## Arabidopsis thaliana LUC7RL – Arginine-aspartate-rich RNA binding protein-like

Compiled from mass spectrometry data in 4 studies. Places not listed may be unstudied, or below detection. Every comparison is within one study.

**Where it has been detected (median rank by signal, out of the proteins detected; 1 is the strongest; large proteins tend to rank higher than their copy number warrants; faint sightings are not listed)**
• seedling — no. 2500 of 6300 (2 studies, 990 to 4100)
• mature pollen — no. 2200 of 3700 (1 study)

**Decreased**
• imbibed (48 h) vs after-ripened seeds, monosomal fraction — seeds of Arabidopsis thaliana accession Cvi-0 — quantified only in Cvi AR mono (n=3)